== Sus scrofa F5 (Coagulation factor V) [Q9GLP1] ==

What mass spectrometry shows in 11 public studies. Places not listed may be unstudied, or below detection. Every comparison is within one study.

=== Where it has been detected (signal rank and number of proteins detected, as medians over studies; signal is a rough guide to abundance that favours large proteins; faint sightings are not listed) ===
- blood plasma  no. 95 of 1000 (1 study)
- blood serum  no. 140 of 320 (1 study)
- cerebrospinal fluid  no. 470 of 740 (1 study)
- lung  no. 1300 of 4600 (1 study)
- endometrium  no. 2000 of 5100 (1 study)
- lung upper lobe  no. 1700 of 2900 (1 study)
- lung  no. 3100 of 6100 (1 study)
- right atrium  no. 3600 of 5200 (1 study)

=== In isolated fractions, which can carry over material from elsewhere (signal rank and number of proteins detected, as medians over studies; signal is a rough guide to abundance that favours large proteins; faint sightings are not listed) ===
- blood serum, depleted of abundant proteins  no. 62 of 390 (1 study)
- seminal plasma, extracellular vesicles  no. 180 of 1200 (1 study)
- blood plasma, depleted of abundant proteins  no. 220 of 1100 (1 study)

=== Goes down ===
- abdominal sepsis with early APRV vs sham laparotomy — blood plasma of female Yorkshire pigs depleted of abundant proteins, 36 h into the experiment — 3× (n=4)